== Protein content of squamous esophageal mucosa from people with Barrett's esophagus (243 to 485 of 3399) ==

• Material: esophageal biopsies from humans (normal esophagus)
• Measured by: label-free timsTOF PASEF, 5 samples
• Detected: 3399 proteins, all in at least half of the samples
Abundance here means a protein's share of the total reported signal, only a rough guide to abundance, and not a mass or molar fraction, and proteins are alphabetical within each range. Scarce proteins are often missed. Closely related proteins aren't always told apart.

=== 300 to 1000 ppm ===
• ABCC1 – Multidrug resistance-associated protein 1 [P33527]
• ABCD3 – ATP-binding cassette sub-family D member 3 [P28288]
• ALDH6A1 – Methylmalonate-semialdehyde/malonate-semialdehyde dehydrogenase [acylating], mitochondrial [Q02252]
• ALDH7A1 – Alpha-aminoadipic semialdehyde dehydrogenase [P49419]
• ALDH9A1 – 4-trimethylaminobutyraldehyde dehydrogenase [P49189]
• ALYREF – THO complex subunit 4 [Q86V81]
• ANK3 – Ankyrin-3 [Q12955]
• APRT – Adenine phosphoribosyltransferase [P07741]
• ARL6IP6 – ADP-ribosylation factor-like protein 6-interacting protein 6 [Q8N6S5]
• ARPC4 – Actin-related protein 2/3 complex subunit 4 [P59998]
• ATP1A1 – Sodium/potassium-transporting ATPase subunit alpha-1 [P05023]
• ATP5F1C – ATP synthase F(1) complex subunit gamma, mitochondrial [P36542]
• ATP5F1D – ATP synthase F(1) complex subunit delta, mitochondrial [P30049]
• ATP5ME – ATP synthase F(0) complex subunit e, mitochondrial [P56385]
• ATP5PD – ATP synthase peripheral stalk subunit d, mitochondrial [O75947]
• BTF3 – Transcription factor BTF3 [P20290]
• C1QBP – Complement component 1 Q subcomponent-binding protein, mitochondrial [Q07021]
• CA2 – Carbonic anhydrase 2 [P00918]
• CANX – Calnexin [P27824]
• CAP1 – Adenylyl cyclase-associated protein 1 [Q01518]
• CAPZA1 – F-actin-capping protein subunit alpha-1 [P52907]
• CAPZB – F-actin-capping protein subunit beta [P47756]
• CAST – Calpastatin [P20810]
• CAT – Catalase [P04040]
• CBR1 – Carbonyl reductase [NADPH] 1 [P16152]
• CCT6A – T-complex protein 1 subunit zeta [P40227]
• CCT8 – T-complex protein 1 subunit theta [P50990]
• CDH1 – Cadherin-1 [P12830]
• CEP170B – Centrosomal protein of 170 kDa protein B [Q9Y4F5]
• CES2 – Cocaine esterase [O00748]
• CGN – Cingulin [Q9P2M7]
• CKAP4 – Cytoskeleton-associated protein 4 [Q07065]
• CKMT1A – Creatine kinase U-type, mitochondrial [P12532]
• CLIC3 – Chloride intracellular channel protein 3 [O95833]
• CLTC – Clathrin heavy chain 1 [Q00610]
• CMPK1 – UMP-CMP kinase [P30085]
• COL12A1 – Collagen alpha-1(XII) chain [Q99715]
• COL6A1 – Collagen alpha-1(VI) chain [P12109]
• COL6A3 – Collagen alpha-3(VI) chain [P12111]
• COL7A1 – Collagen alpha-1(VII) chain [Q02388]
• COPB2 – Coatomer subunit beta' [P35606]
• COX4I1 – Cytochrome c oxidase subunit 4 isoform 1, mitochondrial [P13073]
• COX5B – Cytochrome c oxidase subunit 5B, mitochondrial [P10606]
• CP – Ceruloplasmin [P00450]
• CROCC – Rootletin [Q5TZA2]
• CRYBG1 – Beta/gamma crystallin domain-containing protein 1 [Q9Y4K1]
• CTNND1 – Catenin delta-1 [O60716]
• CTSD – Cathepsin D [P07339]
• CTTN – Src substrate cortactin [Q14247]
• DBNL – Drebrin-like protein [Q9UJU6]
• DES – Desmin [P17661]
• DLAT – Dihydrolipoyllysine-residue acetyltransferase component of pyruvate dehydrogenase complex, mitochondrial [P10515]
• DNAJB1 – DnaJ homolog subfamily B member 1 [P25685]
• DNAJC7 – DnaJ homolog subfamily C member 7 [Q99615]
• ECHS1 – Enoyl-CoA hydratase, mitochondrial [P30084]
• EEF1G – Elongation factor 1-gamma [P26641]
• EIF4A1 – Eukaryotic initiation factor 4A-I [P60842]
• EIF4G1 – Eukaryotic translation initiation factor 4 gamma 1 [Q04637]
• EIF5A – Eukaryotic translation initiation factor 5A-1 [P63241]
• EML2 – Echinoderm microtubule-associated protein-like 2 [O95834]
• EPS8L1 – Epidermal growth factor receptor kinase substrate 8-like protein 1 [Q8TE68]
• EPS8L2 – Epidermal growth factor receptor kinase substrate 8-like protein 2 [Q9H6S3]
• ERMP1 – Endoplasmic reticulum metallopeptidase 1 [Q7Z2K6]
• ERO1A – ERO1-like protein alpha [Q96HE7]
• ERP29 – Endoplasmic reticulum resident protein 29 [P30040]
• ESYT2 – Extended synaptotagmin-2 [A0FGR8]
• FAM114A1 – Protein NOXP20 [Q8IWE2]
• FAM83H – Protein FAM83H [Q6ZRV2]
• FASN – Fatty acid synthase [P49327]
• FGB – Fibrinogen beta chain [P02675]
• FKBP1A – Peptidyl-prolyl cis-trans isomerase FKBP1A [P62942]
• FKBP4 – Peptidyl-prolyl cis-trans isomerase FKBP4 [Q02790]
• FLNA – Filamin-A [P21333]
• FLNB – Filamin-B [O75369]
• GALK1 – Galactokinase [P51570]
• GCN1 – Stalled ribosome sensor GCN1 [Q92616]
• GDI2 – Rab GDP dissociation inhibitor beta [P50395]
• GFUS – GDP-L-fucose synthase [Q13630]
• GLOD4 – Glyoxalase domain-containing protein 4 [Q9HC38]
• GOLGA4 – Golgin subfamily A member 4 [Q13439]
• H1-0 – Histone H1.0 [P07305]
• H1-3 – Histone H1.3 [P16402]
• HADHA – Trifunctional enzyme subunit alpha, mitochondrial [P40939]
• HECTD1 – E3 ubiquitin-protein ligase HECTD1 [Q9ULT8]
• HINT1 – Adenosine 5'-monophosphoramidase HINT1 [P49773]
• HNRNPA3 – Heterogeneous nuclear ribonucleoprotein A3 [P51991]
• HNRNPD – Heterogeneous nuclear ribonucleoprotein D0 [Q14103]
• HSD17B10 – 3-hydroxyacyl-CoA dehydrogenase type-2 [Q99714]
• HSP90B1 – Endoplasmin [P14625]
• HYOU1 – Hypoxia up-regulated protein 1 [Q9Y4L1]
• IGLL5 – Immunoglobulin lambda-like polypeptide 5 [B9A064]
• IL36A – Interleukin-36 alpha [Q9UHA7]
• IMMT – MICOS complex subunit MIC60 [Q16891]
• IQCE – IQ domain-containing protein E [Q6IPM2]
• IQGAP1 – Ras GTPase-activating-like protein IQGAP1 [P46940]
• ITGA2 – Integrin alpha-2 [P17301]
• ITIH1 – Inter-alpha-trypsin inhibitor heavy chain H1 [P19827]
• ITPRID2 – Protein ITPRID2 [P28290]
• KPNB1 – Importin subunit beta-1 [Q14974]
• KRT10 – Keratin, type I cytoskeletal 10 [P13645]
• KRT18 – Keratin, type I cytoskeletal 18 [P05783]
• KRT3 – Keratin, type II cytoskeletal 3 [P12035]
• KRT75 – Keratin, type II cytoskeletal 75 [O95678]
• KRT76 – Keratin, type II cytoskeletal 2 oral [Q01546]
• KRT8 – Keratin, type II cytoskeletal 8 [P05787]
• LAD1 – Ladinin-1 [O00515]
• LAMA4 – Laminin subunit alpha-4 [Q16363]
• LAMB3 – Laminin subunit beta-3 [Q13751]
• LAMTOR2 – Ragulator complex protein LAMTOR2 [Q9Y2Q5]
• LARS1 – Leucine--tRNA ligase, cytoplasmic [Q9P2J5]
• LDHB – L-lactate dehydrogenase B chain [P07195]
• LIMA1 – LIM domain and actin-binding protein 1 [Q9UHB6]
• LMNB1 – Lamin-B1 [P20700]
• LYZ – Lysozyme C [P61626]
• MACROH2A1 – Core histone macro-H2A.1 [O75367]
• MAGED2 – Melanoma-associated antigen D2 [Q9UNF1]
• MAP4 – Microtubule-associated protein 4 [P27816]
• MDH1 – Malate dehydrogenase, cytoplasmic [P40925]
• MT-CO2 – Cytochrome c oxidase subunit 2 [P00403]
• MTCH2 – Mitochondrial carrier homolog 2 [Q9Y6C9]
• MTHFD1 – C-1-tetrahydrofolate synthase, cytoplasmic [P11586]
• MYH14 – Myosin-14 [Q7Z406]
• MYL12B – Myosin regulatory light chain 12B [O14950]
• MYL6 – Myosin light polypeptide 6 [P60660]
• NAGK – N-acetyl-D-glucosamine kinase [Q9UJ70]
• NAMPT – Nicotinamide phosphoribosyltransferase [P43490]
• NCCRP1 – F-box only protein 50 [Q6ZVX7]
• NDUFA10 – NADH dehydrogenase [ubiquinone] 1 alpha subcomplex subunit 10, mitochondrial [O95299]
• NDUFA8 – NADH dehydrogenase [ubiquinone] 1 alpha subcomplex subunit 8 [P51970]
• PA2G4 – Proliferation-associated protein 2G4 [Q9UQ80]
• PABPN1 – Polyadenylate-binding protein 2 [Q86U42]
• PALLD – Palladin [Q8WX93]
• PARK7 – Parkinson disease protein 7 [Q99497]
• PARP14 – Protein mono-ADP-ribosyltransferase PARP14 [Q460N5]
• PC – Pyruvate carboxylase, mitochondrial [P11498]
• PCBP1 – Poly(rC)-binding protein 1 [Q15365]
• PDCD6IP – Programmed cell death 6-interacting protein [Q8WUM4]
• PDIA6 – Protein disulfide-isomerase A6 [Q15084]
• PDLIM1 – PDZ and LIM domain protein 1 [O00151]
• PEBP1 – Phosphatidylethanolamine-binding protein 1 [P30086]
• PGAM1 – Phosphoglycerate mutase 1 [P18669]
• PHB1 – Prohibitin 1 [P35232]
• PHB2 – Prohibitin-2 [Q99623]
• PKP3 – Plakophilin-3 [Q9Y446]
• PLEKHA5 – Pleckstrin homology domain-containing family A member 5 [Q9HAU0]
• PLS3 – Plastin-3 [P13797]
• PPP2R1A – Serine/threonine-protein phosphatase 2A 65 kDa regulatory subunit A alpha isoform [P30153]
• PRELP – Prolargin [P51888]
• PRKDC – DNA-dependent protein kinase catalytic subunit [P78527]
• PRKG1 – cGMP-dependent protein kinase 1 [Q13976]
• PRPF6 – Pre-mRNA-processing factor 6 [O94906]
• PSMA7 – Proteasome subunit alpha type-7 [O14818]
• PSMB1 – Proteasome subunit beta type-1 [P20618]
• PSME1 – Proteasome activator complex subunit 1 [Q06323]
• RAB10 – Ras-related protein Rab-10 [P61026]
• RAB11B – Ras-related protein Rab-11B [Q15907]
• RAB7A – Ras-related protein Rab-7a [P51149]
• RACK1 – Small ribosomal subunit protein RACK1 [P63244]
• RAD23B – UV excision repair protein RAD23 homolog B [P54727]
• RAN – GTP-binding nuclear protein Ran [P62826]
• RANGAP1 – Ran GTPase-activating protein 1 [P46060]
• RBM14 – RNA-binding protein 14 [Q96PK6]
• RPL10A – Large ribosomal subunit protein uL1 [P62906]
• RPL13A – Large ribosomal subunit protein uL13 [P40429]
• RPL14 – Large ribosomal subunit protein eL14 [P50914]
• RPL19 – Large ribosomal subunit protein eL19 [P84098]
• RPL21 – Large ribosomal subunit protein eL21 [P46778]
• RPL23 – Large ribosomal subunit protein uL14 [P62829]
• RPL24 – Large ribosomal subunit protein eL24 [P83731]
• RPL27 – Large ribosomal subunit protein eL27 [P61353]
• RPL3 – Large ribosomal subunit protein uL3 [P39023]
• RPL35 – Large ribosomal subunit protein uL29 [P42766]
• RPL36 – Large ribosomal subunit protein eL36 [Q9Y3U8]
• RPL38 – Large ribosomal subunit protein eL38 [P63173]
• RPL4 – Large ribosomal subunit protein uL4 [P36578]
• RPL6 – Large ribosomal subunit protein eL6 [Q02878]
• RPL7 – Large ribosomal subunit protein uL30 [P18124]
• RPL8 – Large ribosomal subunit protein uL2 [P62917]
• RPS11 – Small ribosomal subunit protein uS17 [P62280]
• RPS15 – Small ribosomal subunit protein uS19 [P62841]
• RPS15A – Small ribosomal subunit protein uS8 [P62244]
• RPS16 – Small ribosomal subunit protein uS9 [P62249]
• RPS2 – Small ribosomal subunit protein uS5 [P15880]
• RPS20 – Small ribosomal subunit protein uS10 [P60866]
• RPS4X – Small ribosomal subunit protein eS4, X isoform [P62701]
• RPS6 – Small ribosomal subunit protein eS6 [P62753]
• RPS8 – Small ribosomal subunit protein eS8 [P62241]
• RTN4 – Reticulon-4 [Q9NQC3]
• S100A14 – Protein S100-A14 [Q9HCY8]
• SCARB2 – Lysosome membrane protein 2 [Q14108]
• SCP2 – Sterol carrier protein 2 [P22307]
• SERPINB13 – Serpin B13 [Q9UIV8]
• SERPINB5 – Serpin B5 [P36952]
• SERPINC1 – Antithrombin-III [P01008]
• SFPQ – Splicing factor, proline- and glutamine-rich [P23246]
• SKIC2 – Superkiller complex protein 2 [Q15477]
• SLC25A5 – ADP/ATP translocase 2 [P05141]
• SLC4A1 – Band 3 anion transport protein [P02730]
• SMC3 – Structural maintenance of chromosomes protein 3 [Q9UQE7]
• SMG8 – Nonsense-mediated mRNA decay factor SMG8 [Q8ND04]
• SND1 – Staphylococcal nuclease domain-containing protein 1 [Q7KZF4]
• SORBS1 – Sorbin and SH3 domain-containing protein 1 [Q9BX66]
• SORBS2 – Sorbin and SH3 domain-containing protein 2 [O94875]
• SPEN – Msx2-interacting protein [Q96T58]
• SPINK5 – Serine protease inhibitor Kazal-type 5 [Q9NQ38]
• SPTBN1 – Spectrin beta chain, non-erythrocytic 1 [Q01082]
• SPTBN2 – Spectrin beta chain, non-erythrocytic 2 [O15020]
• SRRM2 – Serine/arginine repetitive matrix protein 2 [Q9UQ35]
• SRSF2 – Serine/arginine-rich splicing factor 2 [Q01130]
• SRSF3 – Serine/arginine-rich splicing factor 3 [P84103]
• SSBP1 – Single-stranded DNA-binding protein, mitochondrial [Q04837]
• TACC2 – Transforming acidic coiled-coil-containing protein 2 [O95359]
• TAX1BP3 – Tax1-binding protein 3 [O14907]
• TCP1 – T-complex protein 1 subunit alpha [P17987]
• TESC – Calcineurin B homologous protein 3 [Q96BS2]
• TLN2 – Talin-2 [Q9Y4G6]
• TMED10 – Transmembrane emp24 domain-containing protein 10 [P49755]
• TMEM109 – Voltage-gated monoatomic cation channel TMEM109 [Q9BVC6]
• TMOD3 – Tropomodulin-3 [Q9NYL9]
• TNRC18 – Trinucleotide repeat-containing gene 18 protein [O15417]
• TNS2 – Tensin-2 [Q63HR2]
• TPM3 – Tropomyosin alpha-3 chain [P06753]
• TTR – Transthyretin [P02766]
• TUBB6 – Tubulin beta-6 chain [Q9BUF5]
• TUFM – Elongation factor Tu, mitochondrial [P49411]
• TXNDC17 – Thioredoxin domain-containing protein 17 [Q9BRA2]
• UBA1 – Ubiquitin-like modifier-activating enzyme 1 [P22314]
• UQCRB – Cytochrome b-c1 complex subunit 7 [P14927]
• UQCRC2 – Cytochrome b-c1 complex subunit 2, mitochondrial [P22695]
• VASP – Vasodilator-stimulated phosphoprotein [P50552]
• VAT1 – Synaptic vesicle membrane protein VAT-1 homolog [Q99536]
• VCL – Vinculin [P18206]
• VDAC1 – Non-selective voltage-gated ion channel VDAC1 [P21796]
• VDAC2 – Non-selective voltage-gated ion channel VDAC2 [P45880]
• VDAC3 – Non-selective voltage-gated ion channel VDAC3 [Q9Y277]
• VPS25 – Vacuolar protein-sorting-associated protein 25 [Q9BRG1]
• VTN – Vitronectin [P04004]
• XRCC6 – X-ray repair cross-complementing protein 6 [P12956]
• YBX1 – Y-box-binding protein 1 [P67809]
• YBX3 – Y-box-binding protein 3 [P16989]
• YWHAQ – 14-3-3 protein theta [P27348]
• ZC3H18 – Zinc finger CCCH domain-containing protein 18 [Q86VM9]
• ZNF638 – Zinc finger protein 638 [Q14966]